Octulose bisphosphate

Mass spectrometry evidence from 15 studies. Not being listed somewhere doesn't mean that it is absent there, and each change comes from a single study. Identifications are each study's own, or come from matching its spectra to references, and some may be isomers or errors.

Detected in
  infected red blood cells (Plasmodium falciparum with Homo sapiens) — 10 studies
  blood plasma (Homo sapiens) — 1 study
  red blood cells (Homo sapiens) — 1 study
  HT-1080 cells (Homo sapiens) — 1 study
  stress erythroid progenitors (Mus musculus) — 1 study
  cultured cells (Plasmodium falciparum) — 1 study
  infected red blood cells (Plasmodium falciparum) — 1 study

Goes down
  febrile malaria in transmission season vs asymptomatic infection at end of dry season [blood plasma of Malian individuals infected with Plasmodium falciparum]: 2-fold (n=12)
  ML162 (10 µM, 2 h) vs DMSO [human HT1080 cells]: 2.6-fold (n=3)
  ML210 (10 µM, 2 h) vs DMSO [human HT1080 cells]: 1.5-fold (n=3)
  RSL3 (10 µM, 2 h) vs DMSO [human HT1080 cells]: 2.1-fold (n=3)
  P. falciparum-infected vs uninfected red blood cells, both untreated [magnetically purified Plasmodium falciparum 3D7 trophozoite-infected human red blood cells vs uninfected human red blood cells]: 2.6-fold (n=3, technical repeats)
  tadalafil analogue compound 19 (10x IC50, 2.5 h) vs DMSO [magnet-purified Plasmodium falciparum 3D7-infected human red blood cells]: 2.2-fold (n=3, technical repeats)